== BRF1 (Transcription factor IIIB 90 kDa subunit) in Homo sapiens [Q92994] ==

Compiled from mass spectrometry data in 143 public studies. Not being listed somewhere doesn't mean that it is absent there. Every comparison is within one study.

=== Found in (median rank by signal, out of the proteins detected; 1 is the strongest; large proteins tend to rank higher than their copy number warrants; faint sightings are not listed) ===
• H1792 cells	#780 of 2900 (1 study)
• KM12L4a cells	#1100 of 5600 (1 study)
• WM239A cells	#1600 of 7200 (1 study)
• stem cell-derived cerebral organoids	#1500 of 5600 (1 study)
• fibroblasts (Homo sapiens with Human betaherpesvirus 5)	#1900 of 6900 (1 study)
• iPSC-derived retinal pigment epithelium	#2100 of 7600 (1 study)
• SK-N-BE(2) cells	#2100 of 7600 (1 study)
• TIG-3 cells	#2000 of 6700 (1 study)
• MV4-11 cells	#2200 of 7400 (3 studies, 2100 to 5400)
• LNCaP AI cells	#2700 of 6700 (1 study)
• Mast97 cells	#3200 of 8700 (1 study)
• T2 cells	#2300 of 4700 (1 study)
• cerebral organoids	#2700 of 6300 (2 studies, 480 to 5000)
• MEG-01 cells	#3000 of 7400 (1 study)
• MAST109 cells	#3400 of 8700 (1 study)
• fibroblasts	#3000 of 6800 (1 study)
• JJN-3 cells	#3400 of 8400 (1 study)
• 143B cells	#2500 of 4500 (1 study)
• NCI-H929 cells	#3500 of 8500 (1 study)
• TEX cells	#3100 of 6800 (1 study)
• prostate cancer cells	#3500 of 8400 (2 studies, 1300 to 5600)
• gastric cancer cell lines	#3300 of 7500 (1 study)
• AC16 cells (Homo sapiens with Severe acute respiratory syndrome coronavirus 2)	#2500 of 4400 (1 study)
• GSC456 glioblastoma stem cells	#3200 of 7000 (1 study)
• osteoblasts	#3300 of 7100 (1 study)
• Merkel cell carcinoma xenograft tumor (Homo sapiens with Mus musculus)	#4100 of 11000 (1 study)
• bone marrow mesenchymal stem cells	#3300 of 7100 (1 study)
• glioblastoma cells	#3500 of 7200 (1 study)
• MCF7 and T47D cells	#3500 of 7400 (1 study)
• HK-2 cells (Homo sapiens with Severe acute respiratory syndrome coronavirus 2)	#2700 of 4300 (1 study)
• KG-1a cells	#3200 of 6000 (1 study)
• osteosarcoma cells	#3500 of 7100 (1 study)
• telencephalic organoids	#3200 of 5900 (1 study)
• A375 cells	#4000 of 9000 (1 study)
• peripheral blood leukemia cells	#3300 of 5800 (1 study)
• giant cell tumor of bone cells	#3700 of 7000 (1 study)
• KCNR cells	#4100 of 8700 (1 study)
• SH-SY5Y cells	#4300 of 9400 (5 studies, 970 to 5900)
• mobilized peripheral blood CD34+ cells	#4100 of 8300 (1 study)
• NCI-H2030 cells	#4000 of 7900 (1 study)
• AsPC-1 cells	#3700 of 6700 (1 study)
• cancer cell lines	#3900 of 7300 (1 study)
• Panc 10.05 cells	#3400 of 5500 (1 study)
• KBM-7 cells	#4000 of 7500 (1 study)
• iPSC-derived neural cells	#4200 of 8300 (1 study)
• MIA PaCa-2 cells	#3800 of 6500 (2 studies, 3500 to 4100)
• BLM cells	#4100 of 7700 (1 study)
• SW480 cells	#4400 of 8800 (2 studies, 3000 to 5900)
• CD34+ hematopoietic stem/progenitor cells	#4000 of 7000 (1 study)
• MCF-7 cells	#4100 of 7400 (9 studies, middle half 4000 to 4500)
• HEK293T cells	#4200 of 7400 (6 studies, 3700 to 5800)
• medulloblastoma	#4500 of 8200 (1 study)
• HPAC cells	#3900 of 6100 (1 study)
• A549 cells (Homo sapiens with Influenza A virus)	#4700 of 8800 (2 studies, 3800 to 5500)
• medulloblastoma tumor	#4500 of 8300 (1 study)
• EBC-1 cells	#4200 of 7100 (1 study)
• HAP1 cells	#4300 of 7100 (3 studies, 3900 to 4400)
• dermal microvascular endothelial cells	#4100 of 6500 (1 study)
• HMC3 cells	#4600 of 8200 (1 study)
• DAOY cells	#4300 of 7000 (1 study)
• HCT116 cells	#4500 of 7800 (5 studies, 1900 to 5500)
• NCI-H1568 cells	#4400 of 7200 (1 study)
• mesenchymal stem cells	#4300 of 6800 (1 study)
• SKOV3-IP1 cells	#4200 of 6300 (1 study)
• RC-K8 cells	#4600 of 7800 (1 study)
• SNU-C5 cells (Homo sapiens with Escherichia coli)	#5000 of 9100 (1 study)
• SK-MEL-147 cells	#4700 of 8000 (1 study)
• A549-hACE2 cells	#4300 of 6700 (1 study)
• SNU-C5 cells	#4700 of 8000 (1 study)
• A549-hACE2 cells (Homo sapiens with Severe acute respiratory syndrome coronavirus 2)	#4400 of 6700 (1 study)
• A549 cells	#4300 of 6400 (5 studies, 1400 to 6200)
• retinal pigment epithelium	#4600 of 7100 (1 study)
• A549 cells (Homo sapiens with Simian adenovirus Y25 with Severe acute respiratory syndrome coronavirus 2)	#4300 of 6400 (1 study)
• Jurkat cells	#4800 of 7700 (3 studies, 4700 to 5000)
• U937 cells	#4600 of 7300 (1 study)
• HT-1080 cells	#5100 of 8900 (1 study)
• MD55A3 cells	#4800 of 7700 (1 study)
• SK-MEL-2 cells	#4900 of 8000 (1 study)
• SUM159PT cells	#4700 of 7200 (1 study)
• VCaP cells	#4700 of 7100 (1 study)
• T47D cells	#4600 of 6900 (1 study)
• PANC-1 cells	#5200 of 8400 (1 study)
• OCI-Ly1 cells	#5000 of 7900 (1 study)
• lymphoma cell lines	#5500 of 9100 (1 study)
• embryonic stem cells	#5600 of 9200 (2 studies, 5100 to 6000)
• mesangial cells	#4800 of 6800 (1 study)
• melanoma cells	#5000 of 7400 (1 study)
• iPSC-derived neuronal cells	#5200 of 7600 (1 study)
• foreskin fibroblasts	#5700 of 8800 (1 study)
• HMy2.C1R cells	#5300 of 7700 (1 study)
• HEK293 cells	#5600 of 8700 (4 studies, 4200 to 5900)
• LPS141 cells	#5500 of 8200 (1 study)
• 1321N1 cells	#6400 of 11000 (1 study)
• MM.1S cells	#5600 of 8300 (1 study)
• T-REx-293 cells	#5800 of 8900 (1 study)
• trophectoderm-like cells	#5800 of 8600 (1 study)
• colorectal tumor	#6200 of 10000 (1 study)
• embryoid bodies	#5900 of 8900 (1 study)
• D283 Med cells	#6100 of 9600 (1 study)
• ARPE-19 cells	#5700 of 8300 (1 study)
• cultured cancer cells	#5800 of 8300 (1 study)
• KYSE-270 cells	#5700 of 8300 (1 study)
• NCI-H660 cells	#6200 of 9500 (1 study)
• SK-MEL-28 cells	#6600 of 11000 (1 study)
• DLD-1 cells	#6200 of 9300 (2 studies, 5800 to 6600)
• MDA-MB-468 cells	#7000 of 11000 (1 study)
• LS180 cells	#7200 of 11000 (1 study)

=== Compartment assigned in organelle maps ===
• cytosol, including cytoskeleton (UniProt gives nucleus)	HCC827 cells
• nucleosol	MCF7 cells
• cytosol (UniProt gives nucleus)	HEK293 cells
• nucleus	SGBS preadipocytes

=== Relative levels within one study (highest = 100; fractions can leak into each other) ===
• MCF7 cells 100, LCC2 cells 89, HCC1187 cells 79, HCC1937 cells 75, down to BT-549 cells 56
• HCC1143 cells 100, MCF7 cells 84, MDA-MB-157 cells 68, CAL-51 cells 62, down to BT-20 cells 50
• MDA-MB-453 cells 100, HCC1937 cells 75, HCC2157 cells 70, HCC1599 cells 69, down to MDA-MB-468 cells 48
• COG-LL-394h cells 100, MHH-CALL-4 cells 100, NALL-1 cells 97, Kasumi-9 cells 96, down to MOLT-3 cells 38
• MCF7 cells 100, NCI-H2030 cells 97, BLM cells 87, SK-MEL-147 cells 62, down to A431 cells 25

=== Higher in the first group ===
• triple-negative breast tumor vs matched adjacent non-tumor tissue [surgically resected breast tissue from patients with triple-negative breast cancer]: 2.2-fold (n=9)
• embryoid body differentiation vs undifferentiated stem cells [embryoid bodies differentiated from human H9 embryonic stem cells vs human H9 embryonic stem cells]: 1.4-fold (n=3)
• heat shock vs control [crude chromatin fraction of human HEK293 cells]: 3.9-fold (n=3)
• heat shock followed by recovery vs control [crude chromatin fraction of human HEK293 cells]: 3.3-fold (n=3)
• day 1 vs day 0 of neuronal differentiation [H9 human embryonic stem cells differentiating into induced neurons by NGN2 induction]: 1.4-fold (n=2)
• day 2 vs day 0 of neuronal differentiation [H9 human embryonic stem cells differentiating into induced neurons by NGN2 induction]: 2.1-fold (n=2)
• day 4 vs day 0 of neuronal differentiation [H9 human embryonic stem cells differentiating into induced neurons by NGN2 induction]: 2.1-fold (n=2)
• day 6 vs day 0 of neuronal differentiation [H9 human embryonic stem cells differentiating into induced neurons by NGN2 induction]: 2.3-fold (n=2); this study has 3 more such comparisons
• day 7 of neuronal induction vs undifferentiated iPSCs [human iPSC-derived cells carrying doxycycline-inducible NGN2, cultured feeder-free]: 1.8-fold (n=3)
• day 14 of neuronal induction vs undifferentiated iPSCs [human iPSC-derived cells carrying doxycycline-inducible NGN2, cultured feeder-free]: 2-fold (n=3)
• day 17 of differentiation vs day 0 [human induced pluripotent stem cells differentiated into keratinocytes in culture]: 3.5-fold (n=5)
• day 3 of neuronal differentiation vs undifferentiated iPSCs [human KOLF2.1J iPSCs differentiated into neurons in culture]: 1.6-fold (n=5)
• HSV-1 (MOI 1, 5 days) vs mock infection [human iPSC-derived (KOLF2.1J) neurons differentiated for 21 days]: 1.6-fold (n=3)
• day 13 of differentiation vs day 0 iPSCs [human Ff-I01 iPSCs differentiated into hepatocyte-like cells in 2D culture]: 4-fold (n=3)
• day 21 of differentiation vs day 0 iPSCs [human Ff-I01 iPSCs differentiated into hepatocyte-like cells in 2D culture]: 4.1-fold (n=3)
• differentiation day 2 (48 h) vs proliferating myoblasts (day -1) [immortalized human KM155C25 skeletal muscle satellite cells]: 1.3-fold (n=3)
• differentiation day 3 (72 h) vs proliferating myoblasts (day -1) [immortalized human KM155C25 skeletal muscle satellite cells]: 1.4-fold (n=3)
• LNCaP prostate cancer cells vs benign RWPE-1 cells, both in MEM [human LNCaP prostate cancer cells vs human RWPE-1 benign prostate epithelial cells]: 1.7-fold (n=3)
• day 59 duct-like organoids vs day 13 pancreatic progenitors [pancreatic cells differentiated in vitro from human embryonic stem cell line HUES8]: 2.1-fold (n=3)
• 10 µM TBBPS vs DMSO (4 days) [in vitro differentiated human SGBS adipocytes]: 1.6-fold (n=4)
• VZV infection (22 h) vs uninfected [human SK-N-BE2 neuroblastoma cells]: 1.8-fold (n=4)
• 8 days vs 0 min of differentiation [human pluripotent stem cells differentiating into cerebral organoids]: 1.4-fold (n=4)

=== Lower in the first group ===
• SARS-CoV-2 infection (24 h) vs uninfected [human A549-ACE2 cells]: 1.3-fold (n=2)
• day 43 vs day 0 of differentiation [human cerebral organoids derived from stem cells]: 1.3-fold (n=4)
• day 70 vs day 0 of differentiation [human cerebral organoids derived from stem cells]: 1.6-fold (n=4)
• day 120 vs day 0 of differentiation [human cerebral organoids derived from stem cells]: 1.7-fold (n=4)
• DMAC1 knockout vs wild type [human HEK293T cells]: quantified only in wild type (n=3)
• NDUFA8 knockout vs wild type [human HEK293T cells]: 1.8-fold (n=3)
• NDUFAF1 knockout vs wild type [human HEK293T cells]: 1.7-fold (n=3)
• NDUFB10 knockout vs wild type [human HEK293T cells]: 1.6-fold (n=3)
• Torin2 (24 h) vs DMSO [human HMC3 microglial cells]: 3.8-fold (n=3)
• Inflachromene (5 days) vs untreated [proliferative early-passage human IMR90 lung fibroblasts]: 2.2-fold (n=3)
• serum starvation (0.01% FBS, 1 day) vs complete medium [proliferative early-passage human IMR90 lung fibroblasts]: 1.6-fold (n=3)
• passage 0 vs day 17 of differentiation [human induced pluripotent stem cells differentiated into keratinocytes in culture]: 4.7-fold (n=5)
• 1000 nM PTN vs untreated [human iPSC-derived microglia-like cells]: 1.5-fold (n=4)
• 100 nM CG-428 (2 h) vs DMSO [human KM-12 colorectal cancer cells]: 1.6-fold (n=3)
• compound T (48 h) vs DMSO [human LNCaP cells]: 2.1-fold (n=3)
• palbociclib (7 days) vs DMSO, in serum-containing medium [human MDA-MB-231 breast cancer cells]: 1.4-fold (n=2)
• palbociclib (7 days) vs DMSO, serum-free medium for the last 24 h [human MDA-MB-231 breast cancer cells]: 1.4-fold (n=3)
• compound T (48 h) vs DMSO [human NCI-H660 cells]: 1.5-fold (n=3)
• 5 uM brequinar (24 h) vs DMSO [human PaTu-8988T pancreatic cancer cells]: 1.3-fold (n=3)
• compound T (48 h) vs DMSO [human PC3 cells]: 2.7-fold (n=3)
• day 18 vs day 0 of neuronal induction, 2D culture [human ReNcell neural stem cells differentiated into neurons]: 1.5-fold (n=2)
• 10 µM TBBPA vs DMSO (8 days) [in vitro differentiated human SGBS adipocytes]: 1.9-fold (n=4)
• differentiation for 10 days vs undifferentiated, wild type [human SH-SY5Y neuroblastoma cells]: 2.5-fold (n=3)
• hypoxia vs normoxia, both at pH 6.4 [human SW1222 colorectal cancer cells]: 1.9-fold (n=3)
• acidic pH 6.4 vs pH 7.4, both in hypoxia [human SW1222 colorectal cancer cells]: 2-fold (n=3)
• SW620 vs SW480 cells [human SW620 colorectal adenocarcinoma cells vs human SW480 colorectal adenocarcinoma cells]: 1.5-fold (n=3)
• Semliki Forest virus infection vs mock [human THP-1 cells]: 2.7-fold (n=4)

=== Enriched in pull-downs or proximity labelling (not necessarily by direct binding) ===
• BRD9-TurboID vs mCherry-TurboID control [streptavidin pull-downs of biotinylated proteins from human A549 cells expressing BRD9-TurboID vs streptavidin pull-downs of biotinylated proteins from human A549 cells expressing mCherry-TurboID]: 6.1-fold (n=3)
• BirA*-ALKBH5 pull-down vs BirA* alone [streptavidin BioID pull-downs from human HEK293 T-REx Flp-In cells]: quantified only in ALKBH5 bait (n=3)
• anti-IGF2BP3 pull-down vs control IgG, DMSO vehicle [anti-IGF2BP3 or control IgG immunoprecipitates from human HCT116 cells]: quantified only in IGF2BP3 DMSO (n=3)
• anti-IGF2BP3 pull-down with RNase wash vs control IgG, DMSO vehicle [anti-IGF2BP3 or control IgG immunoprecipitates from human HCT116 cells]: quantified only in IGF2BP3 DMSO RNase (n=3)

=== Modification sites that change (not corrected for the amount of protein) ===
• K590 acetylation (Q92994): MS-275 (3 µM, 6 h) vs untreated [human HAP1 cells]: 1.4-fold lower (n=3)
• K590 acetylation (Q92994): MS-275 (3 µM, 24 h) vs untreated [human HAP1 cells]: 1.4-fold lower (n=3)
• K590 acetylation (Q92994): HDAC3 knockout with catalytically inactive HDAC3 vs wild type [human HAP1 cells]: 1.6-fold lower (n=3)
• S436 phosphorylation (Q92994): cisplatin for 24 h vs untreated, V5 control cells [human OVCAR5 ovarian cancer cells]: 1.9-fold higher (n=4)
• S436 phosphorylation (Q92994): cisplatin for 24 h vs untreated, V5-CT45 cells [human OVCAR5 ovarian cancer cells]: 2.1-fold higher (n=4)
• S547 phosphorylation (Q92994): 10% serum (10 min) vs untreated [human BT-474 cells]: 5.5-fold lower (n=4)
• S553 phosphorylation (Q92994): 4 days vs 0 min of differentiation [human pluripotent stem cells differentiating into cerebral organoids]: 1.5-fold higher (n=4)
• S553 phosphorylation (Q92994): 8 days vs 0 min of differentiation [human pluripotent stem cells differentiating into cerebral organoids]: 1.6-fold higher (n=4)
• T365 phosphorylation (Q92994): 2 µM rosiglitazone vs solvent control [differentiated human SGBS adipocytes at day 12]: 10-fold higher (n=4)